## PLIN1-APEX2 proximity biotinylation in forskolin-stimulated human cultured adipocytes versus an unlabelled control

Human adipocytes differentiated in culture from adipose-derived progenitors expressed PLIN1, the lipid droplet coat protein, fused to APEX2, a peroxidase that biotinylates nearby proteins when given biotin-phenol and a brief hydrogen peroxide pulse. Biotinylated proteins were captured on neutravidin beads. Cells were treated for 6 h with forskolin, which raises cAMP and activates protein kinase A, the main trigger of triglyceride breakdown (lipolysis). The control cells carried the same fusion and treatment but were not given hydrogen peroxide.

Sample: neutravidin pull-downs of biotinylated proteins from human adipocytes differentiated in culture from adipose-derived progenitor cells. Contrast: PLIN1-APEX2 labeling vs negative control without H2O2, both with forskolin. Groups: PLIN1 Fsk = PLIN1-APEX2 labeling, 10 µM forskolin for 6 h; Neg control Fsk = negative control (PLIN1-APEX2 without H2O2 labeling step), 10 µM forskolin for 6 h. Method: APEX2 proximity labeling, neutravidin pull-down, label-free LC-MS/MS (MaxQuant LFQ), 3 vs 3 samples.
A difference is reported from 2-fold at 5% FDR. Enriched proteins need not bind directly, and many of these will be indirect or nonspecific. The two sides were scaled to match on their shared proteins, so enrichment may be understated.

Of 262 proteins tested, 108 were enriched.

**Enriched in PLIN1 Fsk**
gene,protein,fold change,same direction in
PLIN1,Perilipin-1,1800-fold,3/3
PLIN4,Perilipin-4,370-fold,3/3
CLTC,Clathrin heavy chain 1,120-fold,3/3
CTTN,Src substrate cortactin,110-fold,3/3
GBE1,"1,4-alpha-glucan-branching enzyme",56-fold,3/3
FLNA,Filamin-A,50-fold,3/3
PCBP1,Poly(rC)-binding protein 1,28-fold,3/3
SCD,Stearoyl-CoA desaturase,23-fold,3/3
HSPA8,Heat shock cognate 71 kDa protein,20-fold,3/3
PRDX6,Peroxiredoxin-6,19-fold,3/3
ANXA2/ANXA2P2,Annexin A2,18-fold,3/3
ACLY,ATP-citrate synthase,18-fold,3/3
ACSL1,Long-chain-fatty-acid--CoA ligase 1,15-fold,3/3
HSP90AA1,Heat shock protein HSP 90-alpha,14-fold,3/3
COL6A3,Collagen alpha-3(VI) chain,8.3-fold,3/3
DPYSL2,Dihydropyrimidinase-related protein 2,8.2-fold,3/3
FASN,Fatty acid synthase,8.2-fold,3/3
COL6A1,Collagen alpha-1(VI) chain,7.8-fold,3/3
MYH9,Myosin-9,7.1-fold,3/3
ACTC1/ACTA2/ACTA1/…,"Actin, alpha cardiac muscle 1",7-fold,3/3
STAT1,Signal transducer and activator of transcription 1-alpha/beta,6.8-fold,3/3
ALDOA,Fructose-bisphosphate aldolase A,6.4-fold,3/3
RPS3A,Small ribosomal subunit protein eS1,6.3-fold,3/3
FERMT2,Fermitin family homolog 2,6.1-fold,3/3
HSPB6,Heat shock protein beta-6,5.8-fold,3/3
G6PD,Glucose-6-phosphate 1-dehydrogenase,5.6-fold,3/3
HNRNPA2B1,Heterogeneous nuclear ribonucleoproteins A2/B1,4.9-fold,3/3
PFN1,Profilin-1,4.8-fold,3/3
EEF2,Elongation factor 2,4.7-fold,3/3
CFL1,Cofilin-1,4.3-fold,3/3
FABP4,"Fatty acid-binding protein, adipocyte",4.1-fold,3/3
TKT,Transketolase,3.9-fold,3/3
CALU,Calumenin,3.6-fold,3/3
EEF1G,Elongation factor 1-gamma,3.6-fold,3/3
TUBA1B/TUBA1C/TUBA8,Tubulin alpha-1B chain,3.5-fold,3/3
ACTB/ACTG1,"Actin, cytoplasmic 1",3.4-fold,3/3
AKR1C1,Aldo-keto reductase family 1 member C1,3.3-fold,3/3
RPL15,Large ribosomal subunit protein eL15,3.3-fold,3/3
RPL4,Large ribosomal subunit protein uL4,3.1-fold,3/3
LDHA,L-lactate dehydrogenase A chain,3-fold,3/3
LGALS1,Galectin-1,3-fold,3/3
PPIA,Peptidyl-prolyl cis-trans isomerase A,2.9-fold,3/3
HSPB1,Heat shock protein beta-1,2.8-fold,3/3
CDC42,Cell division control protein 42 homolog,2.8-fold,3/3
EIF4A1,Eukaryotic initiation factor 4A-I,2.7-fold,3/3
RAB5C,Ras-related protein Rab-5C,2.6-fold,3/3
AKR1C2,Aldo-keto reductase family 1 member C2,2.5-fold,3/3
CYB5R3,NADH-cytochrome b5 reductase 3,2.4-fold,3/3
AKR1C3,Aldo-keto reductase family 1 member C3,2.4-fold,3/3
RAB1A,Ras-related protein Rab-1A,2.3-fold,3/3

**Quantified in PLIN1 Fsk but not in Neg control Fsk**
gene,protein name,replicates detected
LGALS3,Galectin-3,3/3
ANXA11,Annexin A11,3/3
ANXA7,Annexin A7,3/3
YWHAG,14-3-3 protein gamma,3/3
ANXA1,Annexin A1,3/3
ACTN4,Alpha-actinin-4,3/3
ANXA6,Annexin A6,3/3
LASP1,LIM and SH3 domain protein 1,3/3
TAGLN,Transgelin,3/3
CAVIN1,Caveolae-associated protein 1,3/3
ACTN1,Alpha-actinin-1,3/3
SRI,Sorcin,3/3
PGD,"6-phosphogluconate dehydrogenase, decarboxylating",3/3
YWHAZ,14-3-3 protein zeta/delta,3/3
YWHAE,14-3-3 protein epsilon,3/3
TFG,Protein TFG,3/3
DDX3X/DDX3Y,ATP-dependent RNA helicase DDX3X,3/3
MAP4,Microtubule-associated protein 4,3/3
RPL7,Large ribosomal subunit protein uL30,3/3
TAGLN2,Transgelin-2,3/3
RTN4,Reticulon-4,3/3
PLIN3,Perilipin-3,3/3
SEC31A,Protein transport protein Sec31A,3/3
S100A11,Protein S100-A11,3/3
EIF5A,Eukaryotic translation initiation factor 5A-1,3/3
PDLIM1,PDZ and LIM domain protein 1,3/3
CAPRIN1,Caprin-1,3/3
EEF1D,Elongation factor 1-delta,3/3
PRDX4,Peroxiredoxin-4,3/3
ASPH,Aspartyl/asparaginyl beta-hydroxylase,3/3
PDCD6IP,Programmed cell death 6-interacting protein,3/3
EIF4G1,Eukaryotic translation initiation factor 4 gamma 1,3/3
CAST,Calpastatin,3/3
PALM2AKAP2,PALM2-AKAP2 fusion protein,3/3
CNN3,Calponin-3,3/3
MAP1B,Microtubule-associated protein 1B,3/3
CLTA,Clathrin light chain A,3/3
KTN1,Kinectin,3/3
SYNCRIP,Heterogeneous nuclear ribonucleoprotein Q,3/3
NAMPT,Nicotinamide phosphoribosyltransferase,3/3
UBAP2L,Ubiquitin-associated protein 2-like,3/3
PDIA3,Protein disulfide-isomerase A3,3/3
VCL,Vinculin,3/3
PABPC1/PABPC3,Polyadenylate-binding protein 1,3/3
LPP,Lipoma-preferred partner,3/3
HSP90B1,Endoplasmin,3/3
SEC61B,Protein transport protein Sec61 subunit beta,3/3
FHL1,Four and a half LIM domains protein 1,3/3
TJP2,Tight junction protein 2,3/3
GPD1,"Glycerol-3-phosphate dehydrogenase [NAD(+)], cytoplasmic",3/3
PNPLA2,Patatin-like phospholipase domain-containing protein 2,3/3
EIF3L,Eukaryotic translation initiation factor 3 subunit L,3/3
SAR1A,Small COPII coat GTPase SAR1A,3/3
EIF4B,Eukaryotic translation initiation factor 4B,3/3
PEBP1,Phosphatidylethanolamine-binding protein 1,3/3
CSTB,Cystatin-B,3/3
HLA-A/HLA-H,"HLA class I histocompatibility antigen, A alpha chain",3/3
CNN2,Calponin-2,3/3

The bait PLIN1 and the related coat protein perilipin-4 show by far the largest enrichment. Many of the other enriched proteins are abundant cytosolic and cytoskeletal proteins (clathrin, filamin, annexins, actinins, chaperones), and a cytosolic APEX2 construct labels a similar set. The list therefore reflects biotinylation in general rather than lipid droplet proximity alone.